Proteins co-purifying with a sandwich-motif mutant of GFP-tagged TPLATE from Arabidopsis thaliana seedlings, compared with untagged Col-0

TPLATE is a core subunit of the plant TPLATE complex (TPC), an octameric adaptor for clathrin-mediated endocytosis. This version of GFP-tagged TPLATE carries amino-acid substitutions in a motif termed the sandwich motif (SWM), designed to test its role in assembling the complex. The tagged protein was immunoprecipitated with anti-GFP beads from 4-day-old seedlings, with untagged Col-0 seedlings as the control for nonspecific binding.

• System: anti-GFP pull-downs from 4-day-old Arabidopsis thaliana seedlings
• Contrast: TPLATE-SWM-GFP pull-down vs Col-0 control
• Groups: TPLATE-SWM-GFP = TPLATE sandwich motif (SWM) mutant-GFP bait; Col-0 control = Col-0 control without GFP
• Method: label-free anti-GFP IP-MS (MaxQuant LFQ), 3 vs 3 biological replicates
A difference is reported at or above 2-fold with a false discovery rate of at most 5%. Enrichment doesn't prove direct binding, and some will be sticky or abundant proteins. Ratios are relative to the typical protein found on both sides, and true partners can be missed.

Of 335 proteins compared, 49 were enriched.

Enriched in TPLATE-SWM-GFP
{"Gene": "TPLATE", "Accession": "F4J8D3", "Protein name": "Protein TPLATE", "Fold change": "33000-fold"}
{"Gene": "HSP70-1", "Accession": "P22953", "Protein name": "Heat shock 70 kDa protein 1", "Fold change": "370-fold"}
{"Gene": "HSP70-3", "Accession": "O65719", "Protein name": "Heat shock 70 kDa protein 3", "Fold change": "180-fold"}
{"Gene": "DRP1C", "Accession": "Q8LF21", "Protein name": "Phragmoplastin DRP1C", "Fold change": "45-fold"}
{"Gene": "HSP90-2/HSP90-3/HSP90-4", "Accession": "P55737", "Protein name": "Heat shock protein 90-2", "Fold change": "18-fold"}
{"Gene": "atpF", "Accession": "P56759", "Protein name": "ATP synthase subunit b, chloroplastic", "Fold change": "14-fold"}
{"Gene": "METK4", "Accession": "Q9LUT2", "Protein name": "S-adenosylmethionine synthase 4", "Fold change": "12-fold"}
{"Gene": "RH3", "Accession": "Q8L7S8", "Protein name": "DEAD-box ATP-dependent RNA helicase 3, chloroplastic", "Fold change": "11-fold"}
{"Gene": "ATPC1", "Accession": "Q01908", "Protein name": "ATP synthase gamma chain 1, chloroplastic", "Fold change": "11-fold"}
{"Gene": "TUFA", "Accession": "P17745", "Protein name": "Elongation factor Tu, chloroplastic", "Fold change": "11-fold"}
{"Gene": "CLPC1/CLPC2", "Accession": "Q9FI56", "Protein name": "Chaperone protein ClpC1, chloroplastic", "Fold change": "11-fold"}
{"Gene": "CAS", "Accession": "Q9FN48", "Protein name": "Calcium sensing receptor, chloroplastic", "Fold change": "10-fold"}
{"Gene": "GAPC1", "Accession": "P25858", "Protein name": "Glyceraldehyde-3-phosphate dehydrogenase GAPC1, cytosolic", "Fold change": "9.9-fold"}
{"Gene": "ACT2/ACT8", "Accession": "Q96292", "Protein name": "Actin-2", "Fold change": "7.9-fold"}
{"Gene": "atpA", "Accession": "P56757", "Protein name": "ATP synthase subunit alpha, chloroplastic", "Fold change": "7.1-fold"}
{"Gene": "atpB", "Accession": "P19366", "Protein name": "ATP synthase subunit beta, chloroplastic", "Fold change": "7.1-fold"}
{"Gene": "rpl23-A", "Accession": "P61845", "Protein name": "Large ribosomal subunit protein uL23cz/uL23cy", "Fold change": "6.7-fold"}
{"Gene": "RPS2B/RPS2A", "Accession": "Q93VB8", "Protein name": "Small ribosomal subunit protein uS5y/uS5u/uS5v", "Fold change": "6.4-fold"}
{"Gene": "METK3", "Accession": "Q9SJL8", "Protein name": "S-adenosylmethionine synthase 3", "Fold change": "6.2-fold"}
{"Gene": "LHCA4", "Accession": "P27521", "Protein name": "Chlorophyll a-b binding protein 4, chloroplastic", "Fold change": "6.2-fold"}
{"Gene": "APA1/APA2", "Accession": "O65390", "Protein name": "Aspartic proteinase A1", "Fold change": "5.8-fold"}
{"Gene": "ABCE2", "Accession": "Q8LPJ4", "Protein name": "ABC transporter E family member 2", "Fold change": "5.7-fold"}
{"Gene": "PSAG", "Accession": "Q9S7N7", "Protein name": "Photosystem I reaction center subunit V, chloroplastic", "Fold change": "5.7-fold"}
{"Gene": "CHLI1/CHLI2", "Accession": "P16127", "Protein name": "Magnesium-chelatase subunit ChlI-1, chloroplastic", "Fold change": "5.5-fold"}
{"Gene": "At1g71500", "Accession": "AT1G71500", "Protein name": "Uncharacterized protein At1g71500", "Fold change": "4.7-fold"}
{"Gene": "MFP2", "Accession": "Q9ZPI5", "Protein name": "Peroxisomal fatty acid beta-oxidation multifunctional protein MFP2", "Fold change": "4.4-fold"}
{"Gene": "ACT7", "Accession": "P53492", "Protein name": "Actin-7", "Fold change": "4.1-fold"}
{"Gene": "LHCA3", "Accession": "Q9SY97", "Protein name": "Photosystem I chlorophyll a/b-binding protein 3-1, chloroplastic", "Fold change": "4-fold"}
{"Gene": "rps8", "Accession": "P56801", "Protein name": "Small ribosomal subunit protein uS8c", "Fold change": "3.5-fold"}
{"Gene": "PSAF", "Accession": "Q9SHE8", "Protein name": "Photosystem I reaction center subunit III, chloroplastic", "Fold change": "3.4-fold"}
{"Gene": "RPS2C", "Accession": "P49688", "Protein name": "Small ribosomal subunit protein uS5x", "Fold change": "3.3-fold"}
{"Gene": "CHLP", "Accession": "Q9CA67", "Protein name": "Geranylgeranyl diphosphate reductase, chloroplastic", "Fold change": "3.2-fold"}
{"Gene": "rps2", "Accession": "P56797", "Protein name": "Small ribosomal subunit protein uS2c", "Fold change": "3.1-fold"}
{"Gene": "LOS1", "Accession": "Q9ASR1", "Protein name": "Elongation factor 2", "Fold change": "3.1-fold"}
{"Gene": "rps3", "Accession": "P56798", "Protein name": "Small ribosomal subunit protein uS3c", "Fold change": "3-fold"}
{"Gene": "AAC1", "Accession": "P31167", "Protein name": "ADP,ATP carrier protein 1, mitochondrial", "Fold change": "2.8-fold"}
{"Gene": "RPL9B", "Accession": "P49209", "Protein name": "Large ribosomal subunit protein uL6z/uL6y", "Fold change": "2.7-fold"}
{"Gene": "CRC", "Accession": "Q96318", "Protein name": "12S seed storage protein CRC", "Fold change": "2.5-fold"}
{"Gene": "RPS15AA/RPS15AD", "Accession": "P42798", "Protein name": "Small ribosomal subunit protein uS8z/uS8w", "Fold change": "2.2-fold"}

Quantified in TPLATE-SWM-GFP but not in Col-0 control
{"Gene name": "HSP70-4", "Protein id": "Q9LHA8", "Name": "Heat shock 70 kDa protein 4", "Replicates detected": "3/3"}
{"Gene name": "DRP1A", "Protein id": "P42697", "Name": "Phragmoplastin DRP1A", "Replicates detected": "3/3"}
{"Gene name": "HSP70-2/HSP70-18", "Protein id": "P22954", "Name": "Heat shock 70 kDa protein 2", "Replicates detected": "3/3"}
{"Gene name": "ATPD", "Protein id": "Q9SSS9", "Name": "ATP synthase subunit delta, chloroplastic", "Replicates detected": "3/3"}
{"Gene name": "HSP70-15", "Protein id": "F4HQD4", "Name": "Heat shock 70 kDa protein 15", "Replicates detected": "3/3"}
{"Gene name": "HSP70-14", "Protein id": "Q9S7C0", "Name": "Heat shock 70 kDa protein 14", "Replicates detected": "3/3"}
{"Gene name": "BAG7", "Protein id": "Q9LVA0", "Name": "BAG family molecular chaperone regulator 7", "Replicates detected": "3/3"}
{"Gene name": "FTSH2/FTSH8", "Protein id": "O80860", "Name": "ATP-dependent zinc metalloprotease FTSH 2, chloroplastic", "Replicates detected": "3/3"}
{"Gene name": "CHC1", "Protein id": "Q0WNJ6", "Name": "Clathrin heavy chain 1", "Replicates detected": "3/3"}
{"Gene name": "EIF4A1/TIF4A-3", "Protein id": "P41376", "Name": "Eukaryotic initiation factor 4A-1", "Replicates detected": "3/3"}

Apart from the bait, many of the most enriched proteins are cytosolic HSP70 and HSP90 chaperones and the co-chaperone BAG7, while the other TPC subunits are not among the most strongly enriched proteins. This pattern suggests the mutant protein is held by chaperones rather than assembled into the complex. Dynamin-related proteins and clathrin heavy chain are still recovered, but many of the other enriched proteins are abundant chloroplast and translation proteins that often bind nonspecifically.